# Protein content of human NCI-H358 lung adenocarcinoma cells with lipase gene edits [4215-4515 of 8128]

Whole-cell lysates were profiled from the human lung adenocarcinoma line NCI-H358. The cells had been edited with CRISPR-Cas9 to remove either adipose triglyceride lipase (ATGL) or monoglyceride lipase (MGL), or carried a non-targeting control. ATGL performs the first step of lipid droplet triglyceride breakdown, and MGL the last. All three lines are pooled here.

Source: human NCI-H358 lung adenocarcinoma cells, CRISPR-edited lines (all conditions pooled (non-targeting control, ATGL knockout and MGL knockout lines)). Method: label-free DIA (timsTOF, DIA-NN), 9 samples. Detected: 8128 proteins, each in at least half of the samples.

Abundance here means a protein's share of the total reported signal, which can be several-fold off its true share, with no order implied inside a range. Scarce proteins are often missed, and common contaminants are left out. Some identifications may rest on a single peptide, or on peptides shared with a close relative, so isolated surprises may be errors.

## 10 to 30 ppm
ATP-binding cassette sub-family C member 4 (ABCC4); Acyl-CoA-binding domain-containing protein 6 (ACBD6); Actin, alpha skeletal muscle (ACTA1); Aryl hydrocarbon receptor (AHR); A-kinase anchor protein 8 (AKAP8); RAC-beta serine/threonine-protein kinase (AKT2); Delta-aminolevulinic acid dehydratase (ALAD); Aldehyde dehydrogenase family 3 member B1 (ALDH3B1); Ankyrin repeat and LEM domain-containing protein 2 (ANKLE2); Serine/threonine-protein phosphatase 6 regulatory ankyrin repeat subunit A (ANKRD28); ADP-ribosylation factor GTPase-activating protein 3 (ARFGAP3); Protein ARK2N (ARK2N).
Beta-arrestin-2 (ARRB2); ATPase family AAA domain-containing protein 5 (ATAD5); Autophagy-related protein 2 homolog B (ATG2B); Autophagy-related protein 9A (ATG9A); Probable phospholipid-transporting ATPase IIA (ATP9A); BRISC and BRCA1-A complex member 1 (BABAM1); B-cell CLL/lymphoma 9-like protein (BCL9L); BEN domain-containing protein 3 (BEND3); Baculoviral IAP repeat-containing protein 5 (BIRC5); Complement C3 (C3); CDK2-associated and cullin domain-containing protein 1 (CACUL1); Calretinin (CALB2).
Caspase recruitment domain-containing protein 19 (CARD19); Caveolae-associated protein 1 (CAVIN1); Coiled-coil domain-containing protein 9 (CCDC9); Cell division cycle protein 27 homolog (CDC27); Ubiquitin-conjugating enzyme E2 R1 (CDC34); Serine/threonine-protein kinase MRCK beta (CDC42BPB); Serine/threonine-protein kinase MRCK gamma (CDC42BPG); Cyclin-dependent kinase 12 (CDK12); Chromodomain Y-like protein (CDYL); CCAAT/enhancer-binding protein beta (CEBPB); Centromere protein I (CENPI); Centrosomal protein of 85 kDa (CEP85).
Centrosomal protein of 97 kDa (CEP97); Centrin-2 (CETN2); Small ribosomal subunit protein mS37 (CHCHD1); Choline kinase alpha (CHKA); Rab proteins geranylgeranyltransferase component A 1 (CHM); Chromosome transmission fidelity protein 8 homolog (CHTF8); Corepressor interacting with RBPJ 1 (CIR1); Bis(monoacylglycero)phosphate synthase CLN5 (CLN5); Metal transporter CNNM3 (CNNM3); CCR4-NOT transcription complex subunit 11 (CNOT11); Collagen alpha-1(VIII) chain (COL8A1); COMM domain-containing protein 10 (COMMD10).
COMM domain-containing protein 3 (COMMD3); COMM domain-containing protein 4 (COMMD4); COMM domain-containing protein 5 (COMMD5); Copine-2 (CPNE2); Cytokine receptor-like factor 3 (CRLF3); Beta-catenin-interacting protein 1 (CTNNBIP1); NADH-cytochrome b5 reductase 1 (CYB5R1); Death domain-associated protein 6 (DAXX); Dephospho-CoA kinase domain-containing protein (DCAKD); mRNA-decapping enzyme 1A (DCP1A); DET1- and DDB1-associated protein 1 (DDA1); DNA damage-binding protein 2 (DDB2).
Probable ATP-dependent RNA helicase DDX28 (DDX28); ATP-dependent RNA helicase DDX55 (DDX55); Sphingolipid delta(4)-desaturase DES1 (DEGS1); ATP-dependent RNA helicase DHX8 (DHX8); DnaJ homolog subfamily C member 21 (DNAJC21); Kinetochore-associated protein DSN1 homolog (DSN1); Nondiscriminating glutamyl-tRNA synthetase EARS2, mitochondrial (EARS2); Receptor-binding cancer antigen expressed on SiSo cells (EBAG9); Protein ECT2 (ECT2); EH domain-containing protein 2 (EHD2); Protein 4.1 (EPB41); Receptor tyrosine-protein kinase erbB-2 (ERBB2).
DNA excision repair protein ERCC-6-like (ERCC6L); ERBB receptor feedback inhibitor 1 (ERRFI1); Transcription factor ETV6 (ETV6); Acyl-CoA (8-3)-desaturase (FADS1); Protein FAM107B (FAM107B); Protein FAM114A2 (FAM114A2); Protein FAM177A1 (FAM177A1); F-box only protein 11 (FBXO11); rRNA-processing protein FCF1 homolog (FCF1); Protein FMC1 homolog (FMC1); FMR1 neighbor protein (FMR1NB); Formin-binding protein 1 (FNBP1).
Formin-binding protein 1-like (FNBP1L); Protein farnesyltransferase subunit beta (FNTB); Fos-related antigen 1 (FOSL1); Galactose-1-phosphate uridylyltransferase (GALT); Glutamyl-tRNA(Gln) amidotransferase subunit C, mitochondrial (GATC); Ganglioside-induced differentiation-associated protein 2 (GDAP2); Growth/differentiation factor 15 (GDF15); Ribosome-releasing factor 2, mitochondrial (GFM2); Geranylgeranyl pyrophosphate synthase (GGPS1); Glutamine synthetase (GLUL); Geminin (GMNN); GMP reductase 2 (GMPR2).
Golgin subfamily A member 3 (GOLGA3); General transcription factor IIH subunit 2 (GTF2H2/GTF2H2C); HLA class I histocompatibility antigen, C alpha chain (HLA-C); Non-histone chromosomal protein HMG-14 (HMGN1); Homer protein homolog 1 (HOMER1); 15-hydroxyprostaglandin dehydrogenase [NAD(+)] (HPGD); Heat shock 70 kDa protein 13 (HSPA13); Serine protease HTRA2, mitochondrial (HTRA2); Interferon-induced protein with tetratricopeptide repeats 5 (IFIT5); Intraflagellar transport protein 22 homolog (IFT22); Inhibitor of nuclear factor kappa-B kinase subunit beta (IKBKB); Interferon-stimulated 20 kDa exonuclease-like 2 (ISG20L2).
Transcription factor JunD (JUND); Keratinocyte-associated transmembrane protein 2 (KCT2); Lysine-specific demethylase 4A (KDM4A); Lysine-specific demethylase 6A (KDM6A); Kinesin-associated protein 3 (KIFAP3); Kelch-like protein 13 (KLHL13); Histone-lysine N-methyltransferase 2D (KMT2D); Lysine-rich nucleolar protein 1 (KNOP1); EKC/KEOPS complex subunit LAGE3 (LAGE3); Leucine carboxyl methyltransferase 1 (LCMT1); Legumain (LGMN); Phospholysine phosphohistidine inorganic pyrophosphate phosphatase (LHPP).
Lipoyl synthase, mitochondrial (LIAS); Lipase maturation factor 2 (LMF2); Lysophospholipid acyltransferase 5 (LPCAT3); Leucine-rich repeat-containing protein 1 (LRRC1); Latexin (LXN); E3 ubiquitin-protein transferase MAEA (MAEA); Endoplasmic reticulum mannosyl-oligosaccharide 1,2-alpha-mannosidase (MAN1B1); MAP7 domain-containing protein 3 (MAP7D3); MAP kinase-activated protein kinase 2 (MAPKAPK2); Myelin basic protein (MBP); Mediator of RNA polymerase II transcription subunit 16 (MED16); Multiple inositol polyphosphate phosphatase 1 (MINPP1).
Mitochondrial intermediate peptidase (MIPEP); E3 ubiquitin-protein ligase makorin-3 (MKRN3); MORC family CW-type zinc finger protein 3 (MORC3); MRG/MORF4L-binding protein (MRGBP); Large ribosomal subunit protein bL35m (MRPL35); Large ribosomal subunit protein mL48 (MRPL48); NADH-ubiquinone oxidoreductase chain 1 (MT-ND1); NADH-ubiquinone oxidoreductase chain 2 (MT-ND2); Metallothionein-1X (MT1X); Methionyl-tRNA formyltransferase, mitochondrial (MTFMT); Translation initiation factor IF-2, mitochondrial (MTIF2); Phosphatidylinositol-3,5-bisphosphate 3-phosphatase MTMR6 (MTMR6).
Mucin-5B (MUC5B); Myeloid differentiation primary response protein MyD88 (MYD88); Mitotic-spindle organizing protein 2A (MZT2A); SOSS complex subunit B2 (NABP1); H/ACA ribonucleoprotein complex non-core subunit NAF1 (NAF1); Nucleosome assembly protein 1-like 5 (NAP1L5); Nuclear receptor corepressor 1 (NCOR1); Nucleoporin NDC1 (NDC1); Merlin (NF2); NF-kappa-B inhibitor beta (NFKBIB); Ephexin-1 (NGEF); NEDD8 ultimate buster 1 (NUB1).
Obscurin-like protein 1 (OBSL1); Origin recognition complex subunit 3 (ORC3); Origin recognition complex subunit 4 (ORC4); Protein OS-9 (OS9); OTU domain-containing protein 4 (OTUD4); Prolyl 3-hydroxylase 1 (P3H1); Pantothenate kinase 2, mitochondrial (PANK2); Protein mono-ADP-ribosyltransferase PARP10 (PARP10); mRNA (2'-O-methyladenosine-N(6)-)-methyltransferase (PCIF1); Choline-phosphate cytidylyltransferase A (PCYT1A); Programmed cell death protein 2 (PDCD2); Platelet-derived growth factor C (PDGFC).
PDZ domain-containing protein 11 (PDZD11); Peroxisomal biogenesis factor 19 (PEX19); Phosphatidylinositol 4-kinase alpha (PI4KA); Phosphatidylinositol 4-phosphate 3-kinase C2 domain-containing subunit alpha (PIK3C2A); Membrane-associated phosphatidylinositol transfer protein 1 (PITPNM1); Urokinase-type plasminogen activator (PLAU); Phosphomannomutase 1 (PMM1); PMS1 protein homolog 1 (PMS1); DNA-directed RNA polymerase II subunit RPB3 (POLR2C); DNA-directed RNA polymerase II subunit GRINL1A, isoforms 4/5 (POLR2M); DNA-directed RNA polymerase III subunit RPC5 (POLR3E); DNA-directed RNA polymerase III subunit RPC10 (POLR3K).
POU domain, class 2, transcription factor 1 (POU2F1); RING-type E3 ubiquitin-protein ligase PPIL2 (PPIL2); Phostensin (PPP1R18); 5'-AMP-activated protein kinase catalytic subunit alpha-2 (PRKAA2); 5'-AMP-activated protein kinase subunit beta-1 (PRKAB1); Serine/threonine-protein kinase D2 (PRKD2); Exopolyphosphatase PRUNE1 (PRUNE1); Prostaglandin reductase 3 (PTGR3); Tyrosine-protein phosphatase non-receptor type 6 (PTPN6); Receptor-type tyrosine-protein phosphatase epsilon (PTPRE); Peroxisomal membrane protein 2 (PXMP2); DNA repair and recombination protein RAD54B (RAD54B).
Retinoic acid-induced protein 1 (RAI1); Ribokinase (RBKS); Putative RNA-binding protein 15B (RBM15B); Probable RNA-binding protein 19 (RBM19); RNA binding motif protein, X-linked-like-1 (RBMXL1); RNA exonuclease 4 (REXO4); Regulator of G-protein signaling 3 (RGS3); Rho-related GTP-binding protein RhoB (RHOB); Rhophilin-2 (RHPN2); Rapamycin-insensitive companion of mTOR (RICTOR); Serine/threonine-protein kinase RIO1 (RIOK1); E3 ubiquitin-protein ligase RNF220 (RNF220).
E3 ubiquitin-protein ligase RNF31 (RNF31); Ribosome production factor 1 (RPF1); Ribosomal RNA-processing protein 8 (RRP8); Probable ribosome biogenesis protein RLP24 (RSL24D1); RUS family member 1 (RUSF1); Retinoic acid receptor RXR-beta (RXRB); Protein salvador homolog 1 (SAV1); Protein SCAF11 (SCAF11); SR-related and CTD-associated factor 8 (SCAF8); Sec1 family domain-containing protein 2 (SCFD2); SCY1-like protein 2 (SCYL2); Succinate dehydrogenase [ubiquinone] cytochrome b small subunit, mitochondrial (SDHD).
SEC23-interacting protein (SEC23IP); Septin-10 (SEPTIN10); Shootin-1 (SHTN1); NAD-dependent protein deacetylase sirtuin-1 (SIRT1); Zinc transporter ZIP11 (SLC39A11); Sarcolemmal membrane-associated protein (SLMAP); Small acidic protein (SMAP); SWI/SNF-related matrix-associated actin-dependent regulator of chromatin subfamily A member 1 (SMARCA1); Serine/threonine-protein kinase SMG1 (SMG1); Snurportin-1 (SNUPN); Sperm-associated antigen 1 (SPAG1); Maspardin (SPG21).
Protein spinster homolog 1 (SPNS1); Osteopontin (SPP1); Signal peptide peptidase-like 2A (SPPL2A); SPRY domain-containing protein 7 (SPRYD7); Protein SPT2 homolog (SPTY2D1); Helicase SRCAP (SRCAP); Serum response factor-binding protein 1 (SRFBP1); SRSF protein kinase 2 (SRPK2); Cohesin subunit SA-1 (STAG1); StAR-related lipid transfer protein 13 (STARD13); Signal transducer and activator of transcription 6 (STAT6); Serine/threonine-protein kinase 10 (STK10).
Sin3 histone deacetylase corepressor complex component SDS3 (SUDS3); Sulfotransferase 1A3 (SULT1A3/SULT1A4); Sulfotransferase 2B1 (SULT2B1); Transcription elongation factor SPT4 (SUPT4H1); Supervillin (SVIL); Small VCP/p97-interacting protein (SVIP); Pre-mRNA-splicing factor SYF2 (SYF2); Synaptotagmin-1 (SYT1); Transcription initiation factor TFIID subunit 2 (TAF2); TBC1 domain family member 2A (TBC1D2); Tudor and KH domain-containing protein (TDRKH); Tubulin epsilon and delta complex protein 1 (TEDC1).
Dimethyladenosine transferase 1, mitochondrial (TFB1M); Trans-Golgi network integral membrane protein 2 (TGOLN2); Tigger transposable element-derived protein 1 (TIGD1); Metalloproteinase inhibitor 1 (TIMP1); Bax inhibitor 1 (TMBIM6); Transmembrane protein 106B (TMEM106B); Voltage-gated monoatomic cation channel TMEM109 (TMEM109); Transmembrane protein 115 (TMEM115); Transmembrane protein 177 (TMEM177); Transmembrane protein 184C (TMEM184C); Transmembrane protein 209 (TMEM209); Membralin (TMEM259).
Protein O-mannosyl-transferase TMTC3 (TMTC3); Tumor necrosis factor receptor superfamily member 10A (TNFRSF10A); Tumor necrosis factor receptor superfamily member 10B (TNFRSF10B); DNA topoisomerase 3-alpha (TOP3A); TNF receptor-associated factor 4 (TRAF4); TP53-regulated inhibitor of apoptosis 1 (TRIAP1); Zinc finger protein RFP (TRIM27); Activating signal cointegrator 1 (TRIP4); CCA tRNA nucleotidyltransferase 1, mitochondrial (TRNT1); Transient receptor potential cation channel subfamily M member 4 (TRPM4); Pseudouridylate synthase TRUB1 (TRUB1); TSC22 domain family protein 2 (TSC22D2).
Tetratricopeptide repeat protein 38 (TTC38); TELO2-interacting protein 2 (TTI2); Dual specificity protein kinase TTK (TTK); UBX domain-containing protein 4 (UBXN4); Uridine phosphorylase 1 (UPP1); Ubiquitin carboxyl-terminal hydrolase 11 (USP11); Ubiquitin carboxyl-terminal hydrolase 22 (USP22); Ubiquitin carboxyl-terminal hydrolase 34 (USP34); Vacuolar protein sorting-associated protein 16 homolog (VPS16); Vacuolar protein-sorting-associated protein 36 (VPS36); Vacuolar protein sorting-associated protein 54 (VPS54); WASH complex subunit 3 (WASHC3).
WD repeat and FYVE domain-containing protein 1 (WDFY1); WD repeat-containing protein 48 (WDR48); tRNA (34-2'-O)-methyltransferase regulator WDR6 (WDR6); Serine/threonine-protein kinase WNK1 (WNK1); Pre-mRNA-splicing regulator WTAP (WTAP); E3 ubiquitin-protein ligase XIAP (XIAP); 5'-3' exoribonuclease 1 (XRN1); Endoribonuclease YbeY (YBEY); rRNA N(6)-adenosine-methyltransferase ZCCHC4 (ZCCHC4); Zinc finger protein 318 (ZNF318); Zinc finger protein 330 (ZNF330); Zinc finger protein 593 (ZNF593).
Zinc finger protein 687 (ZNF687).